== rbm19 (Probable RNA-binding protein 19), Danio rerio ==

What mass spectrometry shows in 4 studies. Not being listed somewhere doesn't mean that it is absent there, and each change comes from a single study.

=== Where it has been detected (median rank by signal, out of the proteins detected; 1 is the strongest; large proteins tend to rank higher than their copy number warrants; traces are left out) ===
- PAC2 cells | no. 2300 of 6400 (1 study)
- larval trunk | no. 3300 of 6800 (1 study)
- liver | no. 3400 of 5200 (1 study)
- larva | no. 4000 of 6000 (1 study)

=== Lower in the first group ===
- zebrafish PAC2 embryonic cell line cultured cells; day 14 (stationary phase) vs day 8 (exponential phase): 1.5-fold (n=4)
- zebrafish PAC2 embryonic cell line cultured cells; day 28 (late stationary phase) vs day 4 (early exponential phase): 2.1-fold (n=3)
- zebrafish PAC2 embryonic cell line cultured cells; day 18 (early stationary phase) vs day 7 (mid-exponential phase): 2-fold (n=3)